== PPP4R3B immunoprecipitation versus control IgG in CT45-knockdown human 59M ovarian cancer cells ==

CT45-knockdown 59M ovarian cancer cells were immunoprecipitated with an antibody against PPP4R3B or with control IgG. PPP4R3B (also called SMEK2) is a regulatory subunit of protein phosphatase 4 that helps target the PP4C catalytic subunit to its substrates. CT45, a cancer/testis antigen, binds this PP4R3-containing complex.

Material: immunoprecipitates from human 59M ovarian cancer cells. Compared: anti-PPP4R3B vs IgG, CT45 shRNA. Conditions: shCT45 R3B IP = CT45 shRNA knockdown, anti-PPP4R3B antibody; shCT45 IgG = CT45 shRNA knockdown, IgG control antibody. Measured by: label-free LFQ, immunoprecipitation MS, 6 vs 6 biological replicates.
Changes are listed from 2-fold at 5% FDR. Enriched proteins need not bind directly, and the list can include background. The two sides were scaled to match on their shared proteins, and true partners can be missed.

Of 417 proteins compared, 13 were enriched.

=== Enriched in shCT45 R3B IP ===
gene,name,factor
EMG1,Ribosomal RNA small subunit methyltransferase NEP1,160×
PSMA1,Proteasome subunit alpha type-1,65×
PSMA3,Proteasome subunit alpha type-3,14×
PSMA2,Proteasome subunit alpha type-2,14×
PSMA5,Proteasome subunit alpha type-5,12×
PSMA6,Proteasome subunit alpha type-6,10×
PSMB1,Proteasome subunit beta type-1,10×

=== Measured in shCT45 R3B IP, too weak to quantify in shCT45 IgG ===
gene name,protein,replicates detected
CARM1,Histone-arginine methyltransferase CARM1,6/6
PSMB3,Proteasome subunit beta type-3,6/6
PPP4R3B,Serine/threonine-protein phosphatase 4 regulatory subunit 3B,6/6
PSMB7,Proteasome subunit beta type-7,6/6
BICD2,Protein bicaudal D homolog 2,6/6
DDX24,ATP-dependent RNA helicase DDX24,5/6

The bait PPP4R3B is detected in its own pull-downs but not in the IgG controls. Several 20S proteasome core subunits (PSMA1, PSMA2, PSMA3, PSMA5, PSMA6, PSMB1, PSMB3, PSMB7) are co-enriched.